## Rattus norvegicus Clstn1 Calsyntenin-1

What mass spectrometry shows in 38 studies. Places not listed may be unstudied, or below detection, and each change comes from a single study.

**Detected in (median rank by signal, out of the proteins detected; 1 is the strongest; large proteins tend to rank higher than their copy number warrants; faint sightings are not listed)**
- cerebrospinal fluid  #250 of 730 (2 studies, 150 to 360)
- frontal cortex  #1200 of 5800 (2 studies, 780 to 1700)
- lateral septum  #1100 of 3800 (1 study)
- nucleus accumbens  #1600 of 5900 (2 studies, 1500 to 1700)
- neurointermediate lobe of pituitary  #2000 of 7400 (2 studies, 1900 to 2100)
- hippocampus  #1900 of 5200 (6 studies, 1200 to 3100)
- medial prefrontal cortex  #1800 of 4500 (1 study)
- spinal cord  #2400 of 6200 (3 studies, 810 to 2900)
- brain  #1800 of 3300 (6 studies, 1600 to 3200)
- cerebellum molecular layer  #2300 of 5100 (1 study)
- neocortex  #2100 of 3300 (1 study)
- R28 cells  #2600 of 4200 (1 study)
- cerebellar white matter  #3300 of 4900 (1 study)
- medial amygdala  #3100 of 4500 (1 study)
- trigeminal ganglion  #3300 of 4800 (1 study)
- INS-1E cells  #7000 of 10000 (1 study)

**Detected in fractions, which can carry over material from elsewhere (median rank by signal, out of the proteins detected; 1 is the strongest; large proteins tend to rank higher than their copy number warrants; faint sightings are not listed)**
- C6 cells, culture medium  #42 of 630 (1 study)
- cultured neuronal cells, culture medium  #110 of 2900 (1 study)
- PC12 cells, culture medium  #86 of 1600 (2 studies, 74 to 98)
- neonatal ventricular myocytes, culture medium  #160 of 620 (1 study)
- frontal cortex, synaptosomes  #680 of 6700 (1 study)
- L6 myoblasts, membranes  #1700 of 6200 (1 study)

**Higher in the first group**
- VAMP7 knockout vs wild type, in secreted proteins in the culture medium of rat PC12 cells: 4.7-fold (n=3)

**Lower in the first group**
- 7-day myotubes vs undifferentiated myoblasts, in membrane-enriched fraction of rat L6 myoblast cell line differentiated into myotubes: 1.5-fold (n=3)
- 6 h after oleic acid vs before treatment, in lung tissue of rats: 1.7-fold (n=3)
- iE-DAP with CDX vs iE-DAP alone, in rat alveolar macrophage NR8383 cells: 1.7-fold (n=4)